# Pseudomonas aeruginosa coq7 3-demethoxyubiquinol 3-hydroxylase

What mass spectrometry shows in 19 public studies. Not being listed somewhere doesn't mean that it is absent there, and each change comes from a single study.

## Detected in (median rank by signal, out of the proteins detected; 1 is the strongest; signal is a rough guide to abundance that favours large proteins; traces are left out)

• cultured cells — rank 980 of 2700 (16 studies, middle half 650 to 1100)
• intracellular in epithelial cells (Pseudomonas aeruginosa with Homo sapiens) — rank 2100 of 4200 (1 study)
• cultured cells (Pseudomonas aeruginosa with Pseudomonas phage WCHPA-P1) — rank 1900 of 3400 (1 study)
• cultured cells (Pseudomonas aeruginosa with Pseudomonas phage phiKZ) — rank 2100 of 3300 (1 study)

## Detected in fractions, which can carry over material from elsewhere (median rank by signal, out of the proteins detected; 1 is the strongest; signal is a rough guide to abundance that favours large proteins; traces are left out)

• cultured cells, extracellular vesicles — rank 500 of 1800 (1 study)
• cultured cells, membranes — rank 980 of 3600 (1 study)

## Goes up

• Pseudomonas aeruginosa clinical isolate LESB58 grown in cation-adjusted Mueller-Hinton broth | carbenicillin (4 h) vs untreated 4 h control | 1.9-fold (n=4)

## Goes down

• Pseudomonas aeruginosa UCBPP-PA14 cells in MOPS minimal medium | nutrient-replete growth vs 48 h nitrogen starvation | 3.4-fold (n=4)
• Pseudomonas aeruginosa PAO1 cells | 10 µM D3 vs DMSO | 2.2-fold (n=4)